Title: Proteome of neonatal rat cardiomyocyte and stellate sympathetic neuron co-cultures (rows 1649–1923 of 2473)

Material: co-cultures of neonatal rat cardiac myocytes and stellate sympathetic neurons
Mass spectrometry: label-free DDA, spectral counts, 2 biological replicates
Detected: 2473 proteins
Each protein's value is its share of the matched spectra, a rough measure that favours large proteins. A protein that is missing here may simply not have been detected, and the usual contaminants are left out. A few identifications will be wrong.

Rank	Gene name	Abundance (%)	Seen in
1649	Abcf1	0.012	2/2
1650	Slc33a1	0.012	2/2
1651	Ubqln2	0.012	2/2
1652	Stub1	0.012	2/2
1653	Elp3	0.012	2/2
1654	Ppif	0.012	2/2
1655	Osbpl11	0.012	2/2
1656	Alg5	0.012	2/2
1657	Igfbp7	0.012	2/2
1658	Ppp2r5a	0.012	2/2
1659	Ptges2	0.012	2/2
1660	Cul2	0.012	2/2
1661	Add3	0.012	2/2
1662	Marchf5	0.012	2/2
1663	Ugt1a6	0.012	2/2
1664	Auh	0.012	2/2
1665	Hint1	0.012	2/2
1666	Cask	0.012	2/2
1667	Galk2	0.012	2/2
1668	Dhx30	0.012	2/2
1669	Cnp	0.012	2/2
1670	Gclc	0.012	2/2
1671	rCG_55853	0.012	2/2
1672	Sec62	0.012	2/2
1673	Uba5	0.012	2/2
1674	Rraga	0.012	2/2
1675	Rnpep	0.012	2/2
1676	Myo18a	0.012	2/2
1677	Ube4a	0.012	2/2
1678	Cdc42bpb	0.012	2/2
1679	Dhrs4	0.012	2/2
1680	Uba6	0.012	2/2
1681	Capza2	0.012	2/2
1682	Ppp2r5d	0.012	2/2
1683	Golt1b	0.012	2/2
1684	Ppp1r7	0.012	2/2
1685	Cav3	0.012	2/2
1686	Ctcf	0.012	2/2
1687	Mapre2	0.012	2/2
1688	Smpdl3b	0.012	2/2
1689	Mt-nd2	0.012	2/2
1690	Arsb	0.012	2/2
1691	rCG_27764	0.012	2/2
1692	Col8a1	0.012	2/2
1693	Tom1	0.012	2/2
1694	Col15a1	0.012	2/2
1695	Mapk3	0.012	2/2
1696	Stat1	0.012	2/2
1697	Wdfy1	0.012	2/2
1698	Smyd1	0.012	2/2
1699	Abcb7	0.012	2/2
1700	Itsn1	0.012	2/2
1701	Birc6	0.012	2/2
1702	Rabgap1	0.012	2/2
1703	Cavin4	0.012	2/2
1704	Sun1	0.011	1/2
1705	Kif13b	0.011	1/2
1706	Efr3a	0.011	1/2
1707	Loxl1	0.011	1/2
1708	Hrc	0.011	1/2
1709	Sgcb	0.011	1/2
1710	Aspn	0.011	1/2
1711	Mmp14	0.011	1/2
1712	Abca8a	0.011	1/2
1713	Myh14	0.011	1/2
1714	Eif2a	0.011	1/2
1715	Plin2	0.011	1/2
1716	Cep170	0.011	1/2
1717	Igf2bp1	0.011	1/2
1718	Pmpcb	0.011	1/2
1719	Ppa1	0.011	1/2
1720	Mcm7	0.011	1/2
1721	Actl6a	0.011	1/2
1722	Emc3	0.011	1/2
1723	Ndufa2	0.011	1/2
1724	Rplp2	0.011	1/2
1725	Rbm8a	0.011	1/2
1726	Rpl36	0.011	1/2
1727	Pdcd6	0.01	2/2
1728	Poglut1	0.01	2/2
1729	Rab31	0.01	2/2
1730	Lrrc47	0.01	2/2
1731	Mrps34	0.01	2/2
1732	Ndufb7	0.01	2/2
1733	Plcb3	0.01	2/2
1734	Papss2	0.01	2/2
1735	Arhgef1	0.01	2/2
1736	Uchl5	0.01	2/2
1737	Micos13	0.01	2/2
1738	Nppa	0.01	2/2
1739	Grb10	0.01	2/2
1740	Nup107	0.01	2/2
1741	Zfr	0.01	2/2
1742	Tmem11	0.01	2/2
1743	Arhgef2	0.01	2/2
1744	Uchl3	0.01	2/2
1745	Emd	0.01	2/2
1746	Pef1	0.01	2/2
1747	P3h4	0.01	2/2
1748	Tmem109	0.01	2/2
1749	Skp1	0.01	2/2
1750	Txndc17	0.01	2/2
1751	Hnrnpa3	0.01	2/2
1752	Naa50	0.01	2/2
1753	Mix23	0.01	2/2
1754	Armc10	0.01	2/2
1755	Pabpn1	0.01	2/2
1756	Tspan6	0.01	2/2
1757	Nid2	0.01	2/2
1758	Rap1gds1	0.01	2/2
1759	Cpsf6	0.01	2/2
1760	rCG_20240	0.01	2/2
1761	rCG_24640	0.01	2/2
1762	Cox15	0.01	2/2
1763	Fkbp11	0.01	2/2
1764	Ndufb4	0.01	2/2
1765	rCG_62739	0.01	2/2
1766	Nme1	0.01	2/2
1767	Dynlt1	0.01	2/2
1768	Nptn	0.01	2/2
1769	Ndufb3	0.01	2/2
1770	Nploc4	0.01	2/2
1771	ENSRNOG00000063412	0.01	2/2
1772	Nap1l4	0.01	2/2
1773	Vcan	0.01	2/2
1774	Arsl	0.01	2/2
1775	Hnrnph2	0.01	2/2
1776	Rps25	0.01	2/2
1777	Lypla1	0.01	2/2
1778	Mtx1	0.01	2/2
1779	Tfg	0.01	2/2
1780	Dbnl	0.01	2/2
1781	Yme1l1	0.01	2/2
1782	Ap1m1	0.01	2/2
1783	Acot7	0.01	2/2
1784	Lbr	0.01	2/2
1785	Adsl	0.01	2/2
1786	Tmtc3	0.01	2/2
1787	Erbin	0.01	2/2
1788	Sh3glb1	0.01	2/2
1789	Chordc1	0.01	2/2
1790	rCG_59085	0.01	2/2
1791	Tex10	0.01	2/2
1792	Ndufb8	0.01	2/2
1793	Gpc4	0.01	2/2
1794	Ythdf3	0.01	2/2
1795	Prrc2c	0.01	2/2
1796	ENSRNOG00000063333	0.01	2/2
1797	Mtx2	0.01	2/2
1798	Bub3	0.01	2/2
1799	Acad8	0.01	2/2
1800	Ewsr1	0.01	2/2
1801	Hint2	0.01	2/2
1802	Hnrnph3	0.01	2/2
1803	Gigyf2	0.01	2/2
1804	Rab6a	0.01	2/2
1805	Septin4	0.01	2/2
1806	Sar1b	0.01	2/2
1807	Hdac1	0.01	2/2
1808	Mt-cyb	0.01	2/2
1809	Dad1	0.01	2/2
1810	Dnajc5	0.01	2/2
1811	Tmbim6	0.01	2/2
1812	Cyb5a	0.01	2/2
1813	Sdf2	0.01	2/2
1814	Mgst2	0.01	2/2
1815	Ethe1	0.01	2/2
1816	Cox7a2l_predicted	0.01	2/2
1817	Ncbp1	0.01	2/2
1818	Tomm34	0.01	2/2
1819	Tes	0.01	2/2
1820	Eif4e	0.01	2/2
1821	Dynlrb1	0.01	2/2
1822	Rps29	0.01	2/2
1823	Prkcd	0.01	2/2
1824	Rrp12	0.01	2/2
1825	Rpl34l1	0.01	2/2
1826	Mrpl10	0.01	2/2
1827	Sypl	0.01	2/2
1828	Tbc1d15	0.01	2/2
1829	Bpnt2	0.01	2/2
1830	Tm9sf4	0.0099	2/2
1831	Exoc2	0.0099	2/2
1832	Scamp2	0.0099	2/2
1833	Chmp4b	0.0099	2/2
1834	Thy1	0.0099	2/2
1835	Cst3	0.0099	2/2
1836	Eps15l1	0.0099	2/2
1837	Timm21	0.0099	2/2
1838	C2.1	0.0099	2/2
1839	Praf2	0.0099	2/2
1840	Ap2s1	0.0099	2/2
1841	Luc7l2	0.0099	2/2
1842	Abhd12	0.0099	2/2
1843	Cd47	0.0099	2/2
1844	Atp5mk	0.0099	2/2
1845	Rab10	0.0099	2/2
1846	Cd68	0.0099	2/2
1847	Scfd2	0.0099	2/2
1848	Tuba4a	0.0099	2/2
1849	Map1lc3b	0.0099	2/2
1850	Usp39	0.0099	2/2
1851	Vamp7	0.0099	2/2
1852	Ddrgk1	0.0099	2/2
1853	Flrt2	0.0099	2/2
1854	Lactb	0.0099	2/2
1855	Dpagt1	0.0099	2/2
1856	Get3	0.0099	2/2
1857	Mical2	0.0099	2/2
1858	A0ABK0LKL1	0.0099	2/2
1859	Cltb	0.0099	2/2
1860	Xpot	0.0099	2/2
1861	Stx7	0.0099	2/2
1862	Gnaq	0.0099	2/2
1863	Mfsd10	0.0099	2/2
1864	Thoc2	0.0099	2/2
1865	Cnpy2	0.0099	2/2
1866	Washc4	0.0099	2/2
1867	Grsf1	0.0099	2/2
1868	Stx12	0.0099	2/2
1869	Mtarc2	0.0099	2/2
1870	Lpcat3	0.0099	2/2
1871	Afap1	0.0099	2/2
1872	Cul5	0.0099	2/2
1873	Actr10	0.0099	2/2
1874	Osbpl8	0.0096	2/2
1875	Sulf2	0.0096	2/2
1876	Hspb2	0.0096	2/2
1877	Ahcyl1	0.0096	2/2
1878	Mgea5	0.0096	2/2
1879	Plekho2	0.0096	2/2
1880	Mon2	0.0096	2/2
1881	Cenpv	0.0096	2/2
1882	Efemp2	0.0096	2/2
1883	Ccdc22	0.0096	2/2
1884	Hgs	0.0096	2/2
1885	Tns3	0.0096	2/2
1886	Q7TQ88	0.0096	2/2
1887	Ptpn23	0.0096	2/2
1888	Ccdc93	0.0096	2/2
1889	C3	0.0096	2/2
1890	Rhoc	0.0096	2/2
1891	Mlip	0.0096	2/2
1892	Sdhd	0.0096	2/2
1893	Ppp6r3	0.0096	2/2
1894	Dnajc11	0.0096	2/2
1895	A1m	0.0096	2/2
1896	Pacsin2	0.0096	2/2
1897	Acap2	0.0094	1/2
1898	Arfgef2	0.0094	1/2
1899	LOC314251	0.0094	1/2
1900	Hk3	0.0094	1/2
1901	Aldh1a2	0.0094	1/2
1902	Snta1	0.0094	1/2
1903	Clptm1	0.0094	1/2
1904	Tgfbi	0.0094	1/2
1905	Entpd2	0.0094	1/2
1906	Mmp2	0.0094	1/2
1907	Abhd11	0.0085	1/2
1908	Hmga1	0.0085	1/2
1909	Emc2	0.0085	1/2
1910	Ube2v1l1	0.0085	1/2
1911	Poldip2	0.0085	1/2
1912	Pycr2	0.0085	1/2
1913	Lemd2	0.0085	1/2
1914	Ube2m	0.0085	1/2
1915	Hnrnpdl	0.0085	1/2
1916	Rpp30	0.0085	1/2
1917	Prpf31	0.0085	1/2
1918	Ddx39a	0.0085	1/2
1919	Metap1	0.0085	1/2
1920	Csnk2a2	0.0085	1/2
1921	Cthrc1	0.0085	1/2
1922	Fubp3	0.0085	1/2
1923	Fkbp1a	0.0085	1/2